**Rattus norvegicus Protein Fam73b (Fam73b) [A0A0G2KAE6]**

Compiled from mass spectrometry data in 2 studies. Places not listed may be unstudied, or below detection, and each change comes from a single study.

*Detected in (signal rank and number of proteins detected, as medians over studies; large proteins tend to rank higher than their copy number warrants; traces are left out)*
- neurointermediate lobe of pituitary [#4200 of 7800 (1 study)]

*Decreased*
- 3 days of differentiation vs undifferentiated myoblasts — membrane-enriched fraction of rat L6 myoblast cell line differentiated into myotubes — 1.3-fold (n=3)
- 7-day myotubes vs undifferentiated myoblasts — membrane-enriched fraction of rat L6 myoblast cell line differentiated into myotubes — 1.6-fold (n=3)